## JUP, Junction plakoglobin, Macaca mulatta

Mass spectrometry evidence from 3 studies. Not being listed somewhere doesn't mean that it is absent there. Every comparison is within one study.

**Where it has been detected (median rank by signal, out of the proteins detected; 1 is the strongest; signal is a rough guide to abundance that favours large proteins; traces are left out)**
skin of back  no. 180 of 5300 (1 study)
facial skin  no. 180 of 3400 (1 study)
aqueous humor  no. 80 of 170 (1 study)
heart  no. 370 of 3300 (1 study)
fallopian tube  no. 880 of 6400 (1 study)
cecum  no. 950 of 6500 (1 study)
stomach  no. 980 of 6600 (1 study)
hippocampus  no. 960 of 5800 (1 study)
duodenum  no. 990 of 5900 (1 study)
thyroid gland  no. 930 of 5000 (1 study)
lung  no. 1100 of 6200 (1 study)
ileocecum  no. 1000 of 5300 (1 study)
seminal plasma  no. 660 of 1600 (1 study)
pancreas  no. 1500 of 5300 (1 study)
kidney  no. 1700 of 5900 (1 study)
pituitary gland  no. 2500 of 7200 (1 study)
liver  no. 2200 of 4900 (1 study)
aortic arch  no. 2700 of 4800 (1 study)
thymus  no. 3400 of 6800 (1 study)
uterus  no. 3000 of 4800 (1 study)